## Dmel\CG11550 (CRAL-TRIO domain-containing protein) in Drosophila melanogaster [Q9V9V4]

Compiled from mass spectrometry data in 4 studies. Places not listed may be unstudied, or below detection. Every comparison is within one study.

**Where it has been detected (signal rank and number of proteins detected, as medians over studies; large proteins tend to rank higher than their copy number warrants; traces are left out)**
• head; no. 1400 of 5100 (2 studies, 840 to 2000)
• larva; no. 2700 of 5000 (1 study)
• prepupa; no. 3400 of 6900 (1 study)

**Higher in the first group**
• whole third instar Drosophila melanogaster larvae | POLγ exonuclease-deficient mtDNA mutator vs tamas wild-type control | 1.7x (n=4)